**PHYHIP (Phytanoyl-CoA hydroxylase-interacting protein), Macaca mulatta [F7HAA3]**

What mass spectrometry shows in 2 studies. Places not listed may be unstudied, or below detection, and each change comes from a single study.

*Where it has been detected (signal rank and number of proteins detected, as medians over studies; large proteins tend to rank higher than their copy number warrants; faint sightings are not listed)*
- supramarginal gyrus: #320 of 6200 (1 study)
- superior temporal gyrus: #320 of 6000 (1 study)
- hippocampus: #340 of 5800 (1 study)
- frontal pole: #370 of 6000 (1 study)
- hypothalamus: #770 of 6100 (1 study)
- primary visual cortex: #360 of 1200 (1 study)
- entorhinal cortex: #430 of 1300 (1 study)
- dorsolateral prefrontal cortex: #660 of 1100 (1 study)
- kidney: #1700 of 5900 (1 study)
- pituitary gland: #2600 of 7200 (1 study)
- duodenum: #3800 of 5900 (1 study)